## Oryza sativa Os10g0498200 (Epoxide hydrolase)

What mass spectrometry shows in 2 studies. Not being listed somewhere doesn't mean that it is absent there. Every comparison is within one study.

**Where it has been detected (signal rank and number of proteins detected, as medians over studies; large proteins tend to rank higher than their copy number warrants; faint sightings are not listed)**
seed | no. 1600 of 6000 (1 study)
seedling | no. 2000 of 4200 (1 study)

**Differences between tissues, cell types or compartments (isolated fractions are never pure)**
seed vs leaf, in Oryza sativa: 1.8x higher (n=3)